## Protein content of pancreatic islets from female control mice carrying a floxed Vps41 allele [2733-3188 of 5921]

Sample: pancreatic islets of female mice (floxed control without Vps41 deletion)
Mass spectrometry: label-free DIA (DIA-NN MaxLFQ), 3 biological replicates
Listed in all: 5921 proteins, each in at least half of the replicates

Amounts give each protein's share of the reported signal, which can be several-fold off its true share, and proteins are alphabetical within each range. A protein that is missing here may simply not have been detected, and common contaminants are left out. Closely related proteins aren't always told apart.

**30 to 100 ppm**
Abcf3; Acot7; Acot9; Adam10; Add3; Akr1b8; Arl2; Atraid; Becn1; Braf; C2cd2l; Carhsp1; Cdc16; Celf6/Celf3; Cers2; Chp1; Cmc4.
Coa7; Cog1; Col1a2; Coq9; Cpsf1; Cpsf7; Cpt1a; Cstf3; Ctsf; Cyp20a1; Dbr1; Dhodh; Diaph1; Dmac2l; Dnajb1; Dnajc10; Dnajc11.
Dop1b; Elavl4; Exoc5; Fdx1; Fen1; H6pd; Hsdl2; Inpp1; Itpkb; Kpna1; Lmf2; Lsm12; Lsm14a; Lzic; Maged1; Man1a2; Map7d1.
Mfsd10; Mob2; Mpi; Mrpl50; Myh10; Myh11; Ncam1; Nudt16; Odr4; P4ha1; Paf1; Pak3/Pak2; Pds5a; Plod1; Polr2b; Polr2i; Ppp6r3.
Prpf3; Psmb9; Ptp4a2/Ptp4a1; Qsox2; Rad21; Rbm17; Rcn3; Rnf126; Rock2; Rwdd4; Scrn2; Septin3; Serpina10; Sirt5; Slc27a4; Slc35d3; Slc36a1.
Slc9a8; Smdt1; Stx4; Sumo2; Svip; Synj1; Taf15; Tbl1xr1/Tbl1x; Thnsl1; Thoc2; Thyn1; Timm29; Tk2; Top2b; Tpk1; Tspan6; Ubqln4.
Urod; Vps36; Wrnip1.

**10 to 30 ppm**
3110082I17Rik; Abcb7; Acbd5; Acox1; Acy1; Add1; Adrm1; Ahsa2; Akt1s1; Alg10b; Alg11; Alkbh5; Als2; Amfr; Ankrd28; Ankrd44; Arhgap17; Arhgef12; Arhgef7; Arl6; Arl6ip1.
Armcx3; Ascc3; Atg3; Atp8b1; B3galt6; B3gat3; Baiap2l1; Bcam; Bcs1l; Brcc3; Bsg; Bud31; Cand2; Carm1; Casp3; Cbx5; Ccs; Cdc73; Cdk11b; Cdk5; Cdkn2aip.
Celf3; Cfap36; Cgn; Chchd4; Chkb; Chmp2b; Chmp3; Chst11; Clasp2; Cmtm4; Cnot3; Commd5; Commd7; Commd8; Coq4; Coq7; Coro2b; Cryzl1; Csnk1d; Ctsl; Cul2.
Cybc1; Cyfip2; Cyp51a1; Dcaf7; Ddah2; Ddhd2; Dennd10; Dennd11; Dgke; Dis3; Dnah1; Dnajc13; Dnajc19; Dnajc24; Dpf2; Dpp8; Dsp; Dtd2; Dtymk; Ecsit; Edc4.
Eef1e1; Efhd1/Efhd2; Elapor2; Elmod2; Emc3; Eml1; Endog; Erlin1; Exoc2; Exoc6b; Exosc8; Fam3a; Fbln1; Fbxl20; Fermt2; Flot1; Fn3k; Fntb; Fuca1; Fuom; Galnt1.
Galnt18; Gas2; Gatad2a; Gatad2b; Gdpd1; Gfm2; Ggct; Ghrl; Gla; Gnpda2; Gprasp1; Gpx2; Gripap1; Grsf1; Gsk3a; Gtf2a2; Habp4; Hars2; Hax1; Hccs; Hdac2.
Hdgfl2; Hdhd3; Hhatl; Hmbs; Hmg20a; Hmgb3; Hnmt; Hook1; Hras; Hspbp1; Htatsf1; Igf2; Insrr; Irf3; Itpr1; Kcnj11; Kiaa0319l; Kif12; Kif2a; Klc1; Klc4.
Kras; Kyat3; Larp4; Larp4b; Ldlr; Lemd2; Lmf1; Lpcat1; Lrp11; Ltn1; Map6; Mapk14; Mapk9; Mboat2; Mboat7; Mcee; Mettl27; Mff; Mindy2; Mlxipl; Mmgt1.
Mov10; Mpp2; Mrfap1; Mrpl14; Mrpl45; Mrpl49; Mrps23; Msmo1; Mtx3; Myl9; Myo1b; Naa35; Nadk2; Nars2; Nasp; Nckap1; Ndufaf3; Ndufaf7; Nek7; Nfkb1; Nfxl1.
Niban1; Nol3; Nop10; Nqo1; Nqo2; Nrm; Nudt14; Nudt7; Nup133; Nup155; Nup205; Nup210; Osbpl2; Pacsin1; Pals2; Pam16; Parva; Pcyt1a; Pdcl; Pde12; Pde8a.
Pdk1; Pds5b; Pex19; Pex7; Pgam5; Pi4k2a; Pi4ka; Pik3r4; Pin4; Pkdcc; Plcb4; Plpp5; Pml; Pnmal2; Poldip3; Polr2a; Ppcdc; Ppif; Ppig; Ppp1r9b; Ppp2r5c.
Ppp2r5e; Ppp4r2; Pqbp1; Prkra; Prpf31; Prpf38a; Prpf38b; Prrc2a; Psat1; Psmg1; Psmg2; Ptk2; Ptprf; Ptrh2; Ptrhd1; Pycr1; Pym1; Rab12; Rab15; Rab23; Rab34.
Rab4a; Rabep1; Rala; Rap1gap; Rdh11; Rela; Rimoc1; Ror2; Rp2; Rpa2; Rragc; Rsl1d1; Rtn4ip1; Rufy2; S100a4; Safb2; Scrib; Seh1l; Selenoh; Selenoo; Selenop.
Serpinb9b; Serpinf1; Setd7; Shc1; Shtn1; Sigmar1; Sin3a; Slc25a51; Slc29a1; Slc2a13; Slc35c1; Slc44a1; Sltm; Smap1; Smarcd2; Smchd1; Snap47; Snapin; Spag7; Sphk2; Sra1.
Srrm1; Ssu72; Stam2; Stk39; Stmn1; Strip1; Stub1; Stx18; Stxbp5l; Supv3l1; Syne2; Tapt1; Tbl1x; Tgm2; Thbs1; Tigar; Timm23; Tmco1; Tmem104; Tmem168; Tmem97.
Tmod3; Tor3a; Tppp3; Trappc5; Trmt6; Trmt61a; Trp53rka; Tsc22d1; Tsnax; Ttc39a; Uaca; Ube2e1; Ube2h; Ube2v1; Ube3c; Uckl1; Ugt1a6; Uprt; Uros; Ush1c; Usp10.
Vma22; Vmp1; Vps11; Vps28; Vps53; Vrk1; Vsnl1; Wasl; Wbp11; Wdr82; Ybx3; Yipf6; Yy1; Zc3h15; Zdhhc13.